## Cell wall integrity sensor MID2 (MID2), Saccharomyces cerevisiae

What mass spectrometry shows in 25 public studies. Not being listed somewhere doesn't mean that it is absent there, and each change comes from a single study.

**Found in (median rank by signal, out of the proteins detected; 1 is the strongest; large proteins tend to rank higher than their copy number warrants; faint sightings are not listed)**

  cultured cells: no. 1800 of 3600 (17 studies, middle half 1500 to 2200)

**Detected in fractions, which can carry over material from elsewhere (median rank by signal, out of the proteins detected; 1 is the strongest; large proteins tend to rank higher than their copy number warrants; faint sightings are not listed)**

  cultured cells, mitochondria: no. 1000 of 4100 (1 study)

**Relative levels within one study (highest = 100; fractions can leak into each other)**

  fractions of cultured cells: 1,000 g pellet 100, 3,000 g pellet 92, 6,000 g pellet 73, 12,000 g pellet 63, down to 24,000 g pellet 14

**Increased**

  tunicamycin (4 h) vs untreated — wild-type Saccharomyces cerevisiae cells grown in SCD medium — 2× (n=4)

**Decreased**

  nitrogen limitation (C/N 30) vs carbon limitation — Saccharomyces cerevisiae chemostat cultures at dilution rate 0.2 per hour — 2.2× (n=2)
  nitrogen limitation (C/N 50) vs carbon limitation — Saccharomyces cerevisiae chemostat cultures at dilution rate 0.2 per hour — 2.9× (n=2)
  nitrogen limitation (C/N 115) vs carbon limitation — Saccharomyces cerevisiae chemostat cultures at dilution rate 0.2 per hour — 4× (n=2)
  Zeocin vs untreated, in wild-type cells — chromatin fraction of alpha-factor G1-arrested Saccharomyces cerevisiae cells — 1.7× (n=3)
  desiccated and rehydrated soluble fraction vs total lysate — clarified lysate of Saccharomyces cerevisiae BY4742 cells from log-phase culture — 4.7× (n=3)

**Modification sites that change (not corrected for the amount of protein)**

  S260 phosphorylation (P36027): heat shock vs exponential growth, both untreated — Saccharomyces cerevisiae cells grown in SD medium — 2.8× lower (n=3)
  S318 phosphorylation (P36027): starvation vs exponential growth — Saccharomyces cerevisiae BY4741 cells — 2.4× higher (n=2)
  S327 phosphorylation (P36027): nitrogen starvation vs exponential growth, wild type — Saccharomyces cerevisiae wild-type cells grown in synthetic dextrose complete medium — 1.7× lower (n=6)
  S329 phosphorylation (P36027): nitrogen starvation vs exponential growth, wild type — Saccharomyces cerevisiae wild-type cells grown in synthetic dextrose complete medium — 3.1× lower (n=6)
  S372 phosphorylation (P36027): rapamycin for 1 h vs untreated, in npr1 deletion cells — Saccharomyces cerevisiae cells grown in synthetic dextrose complete medium — 1.5× higher (n=3)
  S372 phosphorylation (P36027): heat shock vs exponential growth, both untreated — Saccharomyces cerevisiae cells grown in SD medium — 2.5× lower (n=3)
  S372 phosphorylation (P36027): nitrogen starvation vs exponential growth, wild type — Saccharomyces cerevisiae wild-type cells grown in synthetic dextrose complete medium — 1.9× higher (n=6)